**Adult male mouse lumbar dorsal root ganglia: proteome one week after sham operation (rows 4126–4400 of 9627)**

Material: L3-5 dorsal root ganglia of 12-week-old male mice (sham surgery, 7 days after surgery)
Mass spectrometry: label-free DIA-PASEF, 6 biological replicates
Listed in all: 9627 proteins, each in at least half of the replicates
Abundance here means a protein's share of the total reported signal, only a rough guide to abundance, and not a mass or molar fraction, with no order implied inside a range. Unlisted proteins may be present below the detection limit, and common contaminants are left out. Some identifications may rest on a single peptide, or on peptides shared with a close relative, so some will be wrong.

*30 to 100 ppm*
Gene	Accession
Abca3	Q8R420
Abca6	Q8K441
Abhd11	Q8K4F5
Actr3b	Q641P0
Acy1	Q99JW2
Adar	Q99MU3
Adck1	Q9D0L4
Adss1	P28650
Akap8l	Q9R0L7
Amdhd2	Q8JZV7
Aox1	O54754
Ap3m2	Q8R2R9
Arhgap31	A6X8Z5
Arid1a	A2BH40
Atp8a2	P98200
Aup1	P70295
Bag1	Q60739
Bcas2	Q9D287
Bche	Q03311
Bcs1l	Q9CZP5
Bdh2	Q8JZV9
Becn1	O88597
Bscl2	Q9Z2E9
Ca13	Q9D6N1
Ca5b	Q9QZA0
Capn7	Q9R1S8
Casp3	P70677
Cc2d1a	Q8K1A6
Ccdc9	Q8VC31
Cers1	P27545
Chkb	O55229
Chmp1b2	Q9CQD4
Cisd2	Q9CQB5
Clpx	Q9JHS4
Clstn1	Q9EPL2
Colgalt2	Q6NVG7
Commd2	Q8BXC6
Commd3	Q63829
Cox7c	P17665
Csrp2	P97314
Ctnnd2	O35927
Ctsh	P49935
Cuedc2	Q9CXX9
Cybrd1	Q925G2
Cyp39a1	Q9JKJ9
Dab2	P98078
Dab2ip	Q3UHC7
Ddhd1	Q80YA3
Dock5	B2RY04
Dpm3	Q9D1Q4
Ebag9	Q9D0V7
Ecm1	Q61508
Efnb1	P52795
Ehhadh	Q9DBM2
Ehmt1	Q5DW34
Eloa	Q8CB77
Elp2	Q91WG4
Elp4	Q9ER73
Emilin1	Q99K41
Enpep	P16406
Ensa	P60840
Eogt	Q8BYW9
Esam	Q925F2
Exosc3	Q7TQK4
Exosc6	Q8BTW3
F3	P20352
Fa2h	Q5MPP0
Fads6	Q80UG1
Fam114a1	Q9D281
Fam20b	Q8VCS3
Fam241b	Q9D882
Fbxo3	Q9DC63
Fchsd2	Q3USJ8
Fcn1	O70165
Fhl2	O70433
Fto	Q8BGW1
Gca	Q8VC88
Gfra1	P97785
Gga2	Q6P5E6
Gigyf2	Q6Y7W8
Gipc1	Q9Z0G0
Gmppa	Q922H4
Gpc1	Q9QZF2
Gpkow	Q56A08
Gpr37l1	Q99JG2
Gramd1b	Q80TI0
Grb14	Q9JLM9
Grwd1	Q810D6
Gsdmd	Q9D8T2
Gstt2	Q61133
Gtf3c4	Q8BMQ2
Gusb	P12265
H6pd	Q8CFX1
Hcn2	O88703
Hmbox1	Q8BJA3
Hs1bp3	Q3TC93
Icam2	P35330
Ift22	Q9DAI2
Igfbp5	Q07079
Ik	Q9Z1M8
Ikbip	Q9DBZ1
Ikbkb	O88351
Il6st	Q00560
Inpp5a	Q7TNC9
Iqcb1	Q8BP00
Isca1	Q9D924
Itch	Q8C863
Itpk1	Q8BYN3
Itpka	Q8R071
Ivns1abp	Q920Q8
Jph3	Q9ET77
Katnb1	Q8BG40
Kiaa2013	Q91X21
Kyat3	Q71RI9
Las1l	A2BE28
Lemd2	Q6DVA0
Limk1	P53668
Lrch1	P62046
Lrrc1/Scrib	Q80VQ1
Lrrc8c	Q8R502
Lsm14a	Q8K2F8
Lsm7	Q9CQQ8
Mad1l1	Q9WTX8
Maip1	Q8BHE8
Man2b1	O09159
Manba	Q8K2I4
Maneal	Q6P1J0
Maob	Q8BW75
Map4k5	Q8BPM2
Maz/Patz1	P56671
Mcm2	P97310
Mndal	D0QMC3
Mocs3	A2BDX3
Mospd1	Q8VEL0
Mrc2	Q64449
Mrpl2	Q9D773
Mrpl55	Q9CZ83
Mrps12	O35680
Mrps16	Q9CPX7
Mrps30	Q9D0G0
Msto1	Q2YDW2
Mtmr12	Q80TA6
Myo3b	Q1EG27
Myo9a	Q8C170
Myof	Q69ZN7
Naalad2	Q9CZR2
Nat2	P50295
Nat8l	Q3UGX3
Ndn	P25233
Nemf	Q8CCP0
Nmral1	Q8K2T1
Nptx1	Q62443
Nudcd2	Q9CQ48
Nudt4	Q8R2U6
Nudt7	Q99P30
Numbl	O08919
Nup107	Q8BH74
Ocrl	Q6NVF0
Osbpl6	Q8BXR9
P2ry12	Q9CPV9
P3h1	Q3V1T4
Pag1	Q3U1F9
Palld	Q9ET54
Pam	P97467
Paqr4	Q9JJE4
Parl	Q5XJY4
Parp4	E9PYK3
Paxbp1	P58501
Pcyt1b	Q811Q9
Pdcl	Q9DBX2
Pde12	Q3TIU4
Pdk1	Q8BFP9
Pgbd5	D3YZI9
Pithd1	Q8BWR2
Pla2g15	Q8VEB4
Plekha7	Q3UIL6
Plgrkt	Q9D3P8
Plrg1	Q922V4
Polr2b	Q8CFI7
Polr2c	P97760
Ppm1e	Q80TL0
Prkdc	P97313
Prpf40a	Q9R1C7
Prpf4b	Prpf4b
Prrc2b	Q7TPM1
Prrt2	E9PUL5
Psmd10	Q9Z2X2
Psmg3	Q9CZH3
Ptprg	Q05909
Ptprj	Q64455
Pts	Q9R1Z7
Qsox1	Q8BND5
Rab12	P35283
Ralgapa1	Q6GYP7
Ralgapb	Q8BQZ4
Ramac	Q9CQY2
Ranbp10	Q6VN19
Ranbp9	P69566
Rbbp5	Q8BX09
Rbm45	Q8BHN5
Rhot2	Q8JZN7
Rnf13	O54965
Rnf181	Q9CY62
Rnf213	E9Q555
Rpl32-ps	P17932
Rps19bp1	Q8C6B9
Rras2	P62071
Rrm2b	Q6PEE3
Saal1	Q9D2C2
Sars2	Q9JJL8
Scn10a/Scn11a/Scn9a	Q6QIY3
Selenoo	Q9DBC0
Sfrp5	Q9WU66
Shmt1/Shmt2	P50431
Slain2	Q8CI08
Slc25a18	Q9DB41
Slc9a8	Q8R4D1
Smad1/Smad2/Smad3/…	P70340
Smarca4	Q3TKT4
Smarcb1	Q9Z0H3
Smg9	Q9DB90
Smpd4	Q6ZPR5
Sms	P97355
Snap29	Q9ERB0
Snx16	Q8C080
Soat1	Q61263
Sorcs1	Q9JLC4
Spg7	Q3ULF4
Stam2	O88811
Stambp	Q9CQ26
Stk10	O55098
Stk3/Stk4	Q9JI10
Strbp	Q91WM1
Stx6	Q9JKK1
Stxbp5	Q8K400
Suox	Q8R086
Syngap1	F6SEU4
Taok1	Q5F2E8
Tatdn1	Q6P8M1
Tax1bp1	Q3UKC1
Tbc1d13	Q8R3D1
Tbc1d15	Q9CXF4
Tbce	Q8CIV8
Tbcel	Q8C5W3
Tbk1	Q9WUN2
Tcof1	O08784
Thnsl2	Q80W22
Timm29	Q8BGX2
Tkfc	Q8VC30
Tmbim1	Q8BJZ3
Tmem120a	Q8C1E7
Tmem192	Q9CXT7
Tmem38a	Q3TMP8
Tprg1l	Q9DBS2
Trim56	Q80VI1
Trim65	Q8BFW4
Tsc22d1	P62500
Tspyl4	Q8VD63
Tubgcp4	Q9D4F8
Twf2	Q9Z0P5
Ube2e2/Ube2e3	Q91W82
Ube2g2	P60605
Umps	P13439
Uros	P51163
Usp24	B1AY13
Usp25	P57080
Usp39	Q3TIX9
Vldlr	P98156
Washc3	Q9CR27
Wdr12	Q9JJA4
Wdr48	Q8BH57
Xaf1	Q5NBU8
Yes1	Q04736
Yipf3	Q3UDR8
Znf22	Q9ERU3